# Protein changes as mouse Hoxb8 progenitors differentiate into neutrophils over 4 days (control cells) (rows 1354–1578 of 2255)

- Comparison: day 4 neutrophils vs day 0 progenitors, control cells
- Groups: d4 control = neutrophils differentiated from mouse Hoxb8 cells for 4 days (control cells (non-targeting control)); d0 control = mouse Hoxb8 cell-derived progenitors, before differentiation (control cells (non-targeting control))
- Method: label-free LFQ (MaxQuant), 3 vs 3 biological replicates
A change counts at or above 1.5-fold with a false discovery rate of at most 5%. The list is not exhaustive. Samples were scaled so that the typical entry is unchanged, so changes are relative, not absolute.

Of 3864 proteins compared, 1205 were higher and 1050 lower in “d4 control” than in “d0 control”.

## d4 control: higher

| gene | accession | description | factor |
| --- | --- | --- | --- |
| Lbr | Q3U9G9 | Delta(14)-sterol reductase LBR | 2.4-fold |
| Agfg2 | Q80WC7 | Arf-GAP domain and FG repeat-containing protein 2 | 2.4-fold |
| Lypla2 | Q9WTL7 | Acyl-protein thioesterase 2 | 2.4-fold |
| Hk1 | P17710 | Hexokinase-1 | 2.4-fold |
| Usp25 | P57080 | Ubiquitin carboxyl-terminal hydrolase 25 | 2.4-fold |
| Slc25a10 | Q9QZD8 | Mitochondrial dicarboxylate carrier | 2.4-fold |
| Ppp1r2 | Q9DCL8 | Protein phosphatase inhibitor 2 | 2.4-fold |
| Rel | P15307 | Proto-oncogene c-Rel | 2.4-fold |
| Lamtor1 | Q9CQ22 | Ragulator complex protein LAMTOR1 | 2.4-fold |
| Ptpre | P49446 | Receptor-type tyrosine-protein phosphatase epsilon | 2.4-fold |
| Sptlc2 | P97363 | Serine palmitoyltransferase 2 | 2.4-fold |
| Sts | P50427 | Steryl-sulfatase | 2.4-fold |
| Ap1g1 | P22892 | AP-1 complex subunit gamma-1 | 2.4-fold |
| Lims1 | Q99JW4 | LIM and senescent cell antigen-like-containing domain protein 1 | 2.4-fold |
| Rab31 | Q921E2 | Ras-related protein Rab-31 | 2.4-fold |
| Pten | O08586 | Phosphatidylinositol 3,4,5-trisphosphate 3-phosphatase and dual-specificity protein phosphatase PTEN | 2.4-fold |
| Cdkn2d | Q60773 | Cyclin-dependent kinase 4 inhibitor D | 2.4-fold |
| Mideas | E9Q2I4 | Mitotic deacetylase associated SANT domain protein | 2.4-fold |
| Ctsd | P18242 | Cathepsin D | 2.4-fold |
| Myo1c | Q9WTI7 | Unconventional myosin-Ic | 2.4-fold |
| Tor1aip1 | Q921T2 | Torsin-1A-interacting protein 1 | 2.4-fold |
| Man2b2 | O54782 | Epididymis-specific alpha-mannosidase | 2.4-fold |
| Casp1 | P29452 | Caspase-1 | 2.4-fold |
| Bcl2l1 | Q64373 | Bcl-2-like protein 1 | 2.4-fold |
| Cd33 | Q63994 | Myeloid cell surface antigen CD33 | 2.4-fold |
| Parp3 | Q3ULW8 | Protein mono-ADP-ribosyltransferase PARP3 | 2.4-fold |
| Pik3r1 | P26450 | Phosphatidylinositol 3-kinase regulatory subunit alpha | 2.4-fold |
| Slc2a1 | P17809 | Solute carrier family 2, facilitated glucose transporter member 1 | 2.4-fold |
| Ptpn9 | O35239 | Tyrosine-protein phosphatase non-receptor type 9 | 2.4-fold |
| Inpp5d | Q9ES52 | Phosphatidylinositol 3,4,5-trisphosphate 5-phosphatase 1 | 2.4-fold |
| Tnfaip2 | Q61333 | Tumor necrosis factor alpha-induced protein 2 | 2.3-fold |
| Mob4 | Q6PEB6 | MOB-like protein phocein | 2.3-fold |
| Rock2 | P70336 | Rho-associated protein kinase 2 | 2.3-fold |
| Map6 | Q7TSJ2 | Microtubule-associated protein 6 | 2.3-fold |
| Htatip2 | Q9Z2G9 | Protein HTATIP2 | 2.3-fold |
| Hk2 | O08528 | Hexokinase-2 | 2.3-fold |
| Mindy1 | Q76LS9 | Ubiquitin carboxyl-terminal hydrolase MINDY-1 | 2.3-fold |
| Jak1 | P52332 | Tyrosine-protein kinase JAK1 | 2.3-fold |
| Stxbp5 | Q8K400 | Syntaxin-binding protein 5 | 2.3-fold |
| Palm | Q9Z0P4 | Paralemmin-1 | 2.3-fold |
| Chmp2a | Q9DB34 | Charged multivesicular body protein 2a | 2.3-fold |
| Hk3 | Q3TRM8 | Hexokinase-3 | 2.3-fold |
| Tm9sf2 | P58021 | Transmembrane 9 superfamily member 2 | 2.3-fold |
| Spi1 | P17433 | Transcription factor PU.1 | 2.3-fold |
| Rhoa/Rhoc | Q9QUI0 | Transforming protein RhoA | 2.3-fold |
| Hectd3 | Q3U487 | E3 ubiquitin-protein ligase HECTD3 | 2.3-fold |
| Pde2a | Q922S4 | cGMP-dependent 3',5'-cyclic phosphodiesterase | 2.3-fold |
| Arsa | P50428 | Arylsulfatase A | 2.3-fold |
| Cltc | Q68FD5 | Clathrin heavy chain 1 | 2.3-fold |
| Lnpep | Q8C129 | Leucyl-cystinyl aminopeptidase | 2.3-fold |
| Tm9sf1 | Q9DBU0 | Transmembrane 9 superfamily member 1 | 2.3-fold |
| Tmem30a | Q8VEK0 | Cell cycle control protein 50A | 2.3-fold |
| Notch2 | O35516 | Neurogenic locus notch homolog protein 2 | 2.3-fold |
| Atp6ap2 | Q9CYN9 | Renin receptor | 2.3-fold |
| Fkbp15 | Q6P9Q6 | FK506-binding protein 15 | 2.3-fold |
| Gusb | P12265 | Beta-glucuronidase | 2.3-fold |
| Bpnt2 | Q80V26 | Golgi-resident adenosine 3',5'-bisphosphate 3'-phosphatase | 2.3-fold |
| Nsf | P46460 | Vesicle-fusing ATPase | 2.3-fold |
| Trappc8 | A0A286YCX6 | Trafficking protein particle complex 8 | 2.2-fold |
| Fuca2 | Q99KR8 | Plasma alpha-L-fucosidase | 2.2-fold |
| Rab14 | Q91V41 | Ras-related protein Rab-14 | 2.2-fold |
| Camk2g | Q923T9 | Calcium/calmodulin-dependent protein kinase type II subunit gamma | 2.2-fold |
| Vwa5a | Q99KC8 | von Willebrand factor A domain-containing protein 5A | 2.2-fold |
| Ctsa | P16675 | Lysosomal protective protein | 2.2-fold |
| Stk16 | O88697 | Serine/threonine-protein kinase 16 | 2.2-fold |
| Pdlim7 | Q3TJD7 | PDZ and LIM domain protein 7 | 2.2-fold |
| Bak1 | O08734 | Bcl-2 homologous antagonist/killer | 2.2-fold |
| Sash3 | Q8K352 | SAM and SH3 domain-containing protein 3 | 2.2-fold |
| Arhgap26 | Q6ZQ82 | Rho GTPase-activating protein 26 | 2.2-fold |
| Agps | Q8C0I1 | Alkyldihydroxyacetonephosphate synthase, peroxisomal | 2.2-fold |
| Crat | P47934 | Carnitine O-acetyltransferase | 2.2-fold |
| Fermt3 | Q8K1B8 | Fermitin family homolog 3 | 2.2-fold |
| Gna13 | P27601 | Guanine nucleotide-binding protein subunit alpha-13 | 2.2-fold |
| Plin3 | Q9DBG5 | Perilipin-3 | 2.2-fold |
| Pdlim5 | Q8CI51 | PDZ and LIM domain protein 5 | 2.2-fold |
| Pfkl | P12382 | ATP-dependent 6-phosphofructokinase, liver type | 2.2-fold |
| Crlf3 | Q9Z2L7 | Cytokine receptor-like factor 3 | 2.2-fold |
| Spns1 | Q8R0G7 | Protein spinster homolog 1 | 2.2-fold |
| Adss1 | P28650 | Adenylosuccinate synthetase isozyme 1 | 2.2-fold |
| Gk | Q64516 | Glycerol kinase | 2.2-fold |
| Bmp2k | Q91Z96 | BMP-2-inducible protein kinase | 2.2-fold |
| Dock2 | Q8C3J5 | Dedicator of cytokinesis protein 2 | 2.2-fold |
| Gpaa1 | Q9WTK3 | GPI-anchor transamidase component GPAA1 | 2.2-fold |
| Shcbp1 | Q9Z179 | SHC SH2 domain-binding protein 1 | 2.2-fold |
| Pdcd6ip | Q9WU78 | Programmed cell death 6-interacting protein | 2.2-fold |
| Acadl | P51174 | Long-chain specific acyl-CoA dehydrogenase, mitochondrial | 2.2-fold |
| Exoc2 | Q9D4H1 | Exocyst complex component 2 | 2.2-fold |
| Tomm40 | Q9QYA2 | Mitochondrial import receptor subunit TOM40 homolog | 2.2-fold |
| Marf1 | Q8BJ34 | Meiosis regulator and mRNA stability factor 1 | 2.2-fold |
| Tpst2 | O88856 | Protein-tyrosine sulfotransferase 2 | 2.2-fold |
| Stt3b | Q3TDQ1 | Dolichyl-diphosphooligosaccharide--protein glycosyltransferase subunit STT3B | 2.2-fold |
| Strn | O55106 | Striatin | 2.2-fold |
| Adgrg3 | Q8R0T6 | Adhesion G protein-coupled receptor G3 | 2.2-fold |
| Cyfip2 | Q5SQX6 | Cytoplasmic FMR1-interacting protein 2 | 2.1-fold |
| Myd88 | P22366 | Myeloid differentiation primary response protein MyD88 | 2.1-fold |
| Ap3d1 | O54774 | AP-3 complex subunit delta-1 | 2.1-fold |
| Acaa1a | Q921H8 | 3-ketoacyl-CoA thiolase A, peroxisomal | 2.1-fold |
| Lrrfip2 | Q91WK0 | Leucine-rich repeat flightless-interacting protein 2 | 2.1-fold |
| Exoc1 | Q8R3S6 | Exocyst complex component 1 | 2.1-fold |
| Gapdh | P16858 | Glyceraldehyde-3-phosphate dehydrogenase | 2.1-fold |
| Ap1m1 | P35585 | AP-1 complex subunit mu-1 | 2.1-fold |
| Frmd8 | Q3UFK8 | FERM domain-containing protein 8 | 2.1-fold |
| Tuba4a | P68368 | Tubulin alpha-4A chain | 2.1-fold |
| Efr3a | Q8BG67 | Protein EFR3 homolog A | 2.1-fold |
| Akap13 | E9Q394 | A-kinase anchor protein 13 | 2.1-fold |
| Ssr1 | Q9CY50 | Translocon-associated protein subunit alpha | 2.1-fold |
| Sun1 | Q9D666 | SUN domain-containing protein 1 | 2.1-fold |
| Abcb10 | Q9JI39 | ATP-binding cassette sub-family B member 10, mitochondrial | 2.1-fold |
| Gdap2 | Q9DBL2 | Ganglioside-induced differentiation-associated protein 2 | 2.1-fold |
| Ywhah | P68510 | 14-3-3 protein eta | 2.1-fold |
| Ywhab | Q9CQV8 | 14-3-3 protein beta/alpha | 2.1-fold |
| Ddost | O54734 | Dolichyl-diphosphooligosaccharide--protein glycosyltransferase 48 kDa subunit | 2.1-fold |

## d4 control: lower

| gene | protein id | name | factor |
| --- | --- | --- | --- |
| Kdm1a | Q6ZQ88 | Lysine-specific histone demethylase 1A | 2-fold |
| Rnf113a2 | Q14B01 | Ring finger protein 113A2 | 2-fold |
| Nap1l4 | Q78ZA7 | Nucleosome assembly protein 1-like 4 | 2-fold |
| Dnajc10 | Q9DC23 | DnaJ homolog subfamily C member 10 | 2-fold |
| Paf1 | Q8K2T8 | RNA polymerase II-associated factor 1 homolog | 1.9-fold |
| Tcea1 | P10711 | Transcription elongation factor A protein 1 | 1.9-fold |
| Nol9 | Q3TZX8 | Polynucleotide 5'-hydroxyl-kinase NOL9 | 1.9-fold |
| Glmn | Q8BZM1 | Glomulin | 1.9-fold |
| Tial1 | P70318 | Nucleolysin TIAR | 1.9-fold |
| Ctr9 | Q62018 | RNA polymerase-associated protein CTR9 homolog | 1.9-fold |
| Rps3 | P62908 | Small ribosomal subunit protein uS3 | 1.9-fold |
| Cdc73 | Q8JZM7 | Parafibromin | 1.9-fold |
| Bid | P70444 | BH3-interacting domain death agonist | 1.9-fold |
| Rpl18a | P62717 | Large ribosomal subunit protein eL20 | 1.9-fold |
| Asrgl1 | Q8C0M9 | Isoaspartyl peptidase/L-asparaginase | 1.9-fold |
| Hdgf | P51859 | Hepatoma-derived growth factor | 1.9-fold |
| Dnajc2 | P54103 | DnaJ homolog subfamily C member 2 | 1.9-fold |
| Tfrc | Q62351 | Transferrin receptor protein 1 | 1.9-fold |
| Ppa1 | Q9D819 | Inorganic pyrophosphatase | 1.9-fold |
| Mcm2 | P97310 | DNA replication licensing factor MCM2 | 1.9-fold |
| Fip1l1 | Q9D824 | Pre-mRNA 3'-end-processing factor FIP1 | 1.9-fold |
| Pbk | Q9JJ78 | Lymphokine-activated killer T-cell-originated protein kinase | 1.9-fold |
| Ndufab1 | Q9CR21 | Acyl carrier protein, mitochondrial | 1.9-fold |
| Txn2 | P97493 | Thioredoxin, mitochondrial | 1.9-fold |
| Virma | A2AIV2 | Protein virilizer homolog | 1.9-fold |
| Slc4a1ap | E9PX68 | Solute carrier family 4 (anion exchanger), member 1, adaptor protein | 1.9-fold |
| Ruvbl1 | P60122 | RuvB-like 1 | 1.9-fold |
| Xpot | Q9CRT8 | Exportin-T | 1.9-fold |
| Steep1 | Q8VDP2 | STING ER exit protein | 1.9-fold |
| Mrps18b | Q99N84 | Small ribosomal subunit protein mS40 | 1.9-fold |
| Rps25 | P62852 | Small ribosomal subunit protein eS25 | 1.9-fold |
| Eif4g1 | Q6NZJ6 | Eukaryotic translation initiation factor 4 gamma 1 | 1.9-fold |
| Ccdc12 | Q8R344 | Coiled-coil domain-containing protein 12 | 1.9-fold |
| Lrpap1 | P55302 | Alpha-2-macroglobulin receptor-associated protein | 1.9-fold |
| Trim28 | Q62318 | Transcription intermediary factor 1-beta | 1.9-fold |
| Ppid | Q9CR16 | Peptidyl-prolyl cis-trans isomerase D | 1.9-fold |
| Drap1 | Q9D6N5 | Dr1-associated corepressor | 1.9-fold |
| Eef1d | Q80T06 | Elongation factor 1-delta | 1.9-fold |
| Gaa | P70699 | Lysosomal alpha-glucosidase | 1.9-fold |
| Idi1 | P58044 | Isopentenyl-diphosphate Delta-isomerase 1 | 1.9-fold |
| Psme3ip1 | Q91WE2 | PSME3-interacting protein | 1.9-fold |
| Ddx49 | Q4FZF3 | Probable ATP-dependent RNA helicase DDX49 | 1.9-fold |
| Cct5 | P80316 | T-complex protein 1 subunit epsilon | 1.9-fold |
| Ptcd3 | Q14C51 | Small ribosomal subunit protein mS39 | 1.9-fold |
| Exosc2 | Q8VBV3 | Exosome complex component RRP4 | 1.9-fold |
| Fkbp1a | P26883 | Peptidyl-prolyl cis-trans isomerase FKBP1A | 1.9-fold |
| Zmym4 | A2A791 | Zinc finger MYM-type protein 4 | 1.9-fold |
| Thoc3 | Q8VE80 | THO complex subunit 3 | 1.9-fold |
| Eif4b | Q8BGD9 | Eukaryotic translation initiation factor 4B | 1.9-fold |
| Ndufb9 | Q9CQJ8 | NADH dehydrogenase [ubiquinone] 1 beta subcomplex subunit 9 | 1.9-fold |
| Syncrip | Q7TMK9 | Heterogeneous nuclear ribonucleoprotein Q | 1.9-fold |
| Rassf4 | Q8CB96 | Ras association domain-containing protein 4 | 1.9-fold |
| Ash2l | Q91X20 | Set1/Ash2 histone methyltransferase complex subunit ASH2 | 1.9-fold |
| Ddx1 | Q91VR5 | ATP-dependent RNA helicase DDX1 | 1.9-fold |
| Mix23 | Q8R3Q6 | Protein MIX23 | 1.9-fold |
| Zc3hc1 | Q80YV2 | Zinc finger C3HC-type protein 1 | 1.9-fold |
| Sdf4 | Q61112 | 45 kDa calcium-binding protein | 1.9-fold |
| Stip1 | Q60864 | Stress-induced-phosphoprotein 1 | 1.9-fold |
| Tcp1 | P11983 | T-complex protein 1 subunit alpha | 1.9-fold |
| Ube2v2 | Q9D2M8 | Ubiquitin-conjugating enzyme E2 variant 2 | 1.9-fold |
| Pgam5 | Q8BX10 | Serine/threonine-protein phosphatase PGAM5, mitochondrial | 1.9-fold |
| Zmynd8 | Q3U1M7 | Zinc finger, MYND-type containing 8 | 1.9-fold |
| Ndufc2 | Q9CQ54 | NADH dehydrogenase [ubiquinone] 1 subunit C2 | 1.9-fold |
| Mrpl1 | Q99N96 | Large ribosomal subunit protein uL1m | 1.9-fold |
| Pcnp | Q6P8I4 | PEST proteolytic signal-containing nuclear protein | 1.9-fold |
| Ckap5 | A2AGT5 | Cytoskeleton-associated protein 5 | 1.8-fold |
| Set | Q9EQU5 | Protein SET | 1.8-fold |
| Ccdc25 | Q78PG9 | Coiled-coil domain-containing protein 25 | 1.8-fold |
| Mrps22 | Q9CXW2 | Small ribosomal subunit protein mS22 | 1.8-fold |
| Fcho1 | Q8K285 | F-BAR domain only protein 1 | 1.8-fold |
| Hsp90aa1 | P07901 | Heat shock protein HSP 90-alpha | 1.8-fold |
| Mrps9 | Q9D7N3 | Small ribosomal subunit protein uS9m | 1.8-fold |
| Pfdn2 | O70591 | Prefoldin subunit 2 | 1.8-fold |
| Ilf2 | Q9CXY6 | Interleukin enhancer-binding factor 2 | 1.8-fold |
| Nudcd2 | Q9CQ48 | NudC domain-containing protein 2 | 1.8-fold |
| Scrib | Q80U72 | Protein scribble homolog | 1.8-fold |
| Bcas2 | Q9D287 | Pre-mRNA-splicing factor SPF27 | 1.8-fold |
| Armcx3 | Q8BHS6 | Armadillo repeat-containing X-linked protein 3 | 1.8-fold |
| Dnajc7 | Q9QYI3 | DnaJ homolog subfamily C member 7 | 1.8-fold |
| Drg2 | Q9QXB9 | Developmentally-regulated GTP-binding protein 2 | 1.8-fold |
| Ddx42 | Q810A7 | ATP-dependent RNA helicase DDX42 | 1.8-fold |
| Ptp4a2/Ptp4a1 | O70274 | Protein tyrosine phosphatase type IVA 2 | 1.8-fold |
| Eef1g | Q9D8N0 | Elongation factor 1-gamma | 1.8-fold |
| Mlh1 | Q9JK91 | DNA mismatch repair protein Mlh1 | 1.8-fold |
| Cct4 | P80315 | T-complex protein 1 subunit delta | 1.8-fold |
| Rnaseh2c | Q9CQ18 | Ribonuclease H2 subunit C | 1.8-fold |
| Luc7l3 | Q5SUF2 | Luc7-like protein 3 | 1.8-fold |
| Snrpc | Q62241 | U1 small nuclear ribonucleoprotein C | 1.8-fold |
| Cnpy2 | Q9QXT0 | Protein canopy homolog 2 | 1.8-fold |
| Ctcf | Q61164 | Transcriptional repressor CTCF | 1.8-fold |
| Dis3 | Q9CSH3 | Exosome complex exonuclease RRP44 | 1.8-fold |
| Eif2b1 | Q99LC8 | Translation initiation factor eIF2B subunit alpha | 1.8-fold |
| Ak2 | Q9WTP6 | Adenylate kinase 2, mitochondrial | 1.8-fold |
| Papola | Q61183 | Poly(A) polymerase alpha | 1.8-fold |
| Edc3 | Q8K2D3 | Enhancer of mRNA-decapping protein 3 | 1.8-fold |
| Matr3 | Q8K310 | Matrin-3 | 1.8-fold |
| Cpsf1 | Q9EPU4 | Cleavage and polyadenylation specificity factor subunit 1 | 1.8-fold |
| Ppih | Q9D868 | Peptidyl-prolyl cis-trans isomerase H | 1.8-fold |
| Tcerg1 | Q8CGF7 | Transcription elongation regulator 1 | 1.8-fold |
| Gtf2b | P62915 | Transcription initiation factor IIB | 1.8-fold |
| U2af1 | Q9D883 | Splicing factor U2AF 35 kDa subunit | 1.8-fold |
| Mrps16 | Q9CPX7 | Small ribosomal subunit protein bS16m | 1.8-fold |
| Spast | Q9QYY8 | Spastin | 1.8-fold |
| Pdcd5 | P56812 | Programmed cell death protein 5 | 1.8-fold |
| Mrpl19 | Q9D338 | Large ribosomal subunit protein bL19m | 1.8-fold |
| Eif3b | Q8JZQ9 | Eukaryotic translation initiation factor 3 subunit B | 1.8-fold |
| Elp1 | Q7TT37 | Elongator complex protein 1 | 1.8-fold |
| Macroh2a1 | Q9QZQ8 | Core histone macro-H2A.1 | 1.8-fold |
| Abcf1 | Q6P542 | ATP-binding cassette sub-family F member 1 | 1.8-fold |
| Rps24 | P62849 | Small ribosomal subunit protein eS24 | 1.8-fold |
| Pebp1 | P70296 | Phosphatidylethanolamine-binding protein 1 | 1.8-fold |
| Metap2 | O08663 | Methionine aminopeptidase 2 | 1.8-fold |
| Hint2 | Q9D0S9 | Adenosine 5'-monophosphoramidase HINT2 | 1.8-fold |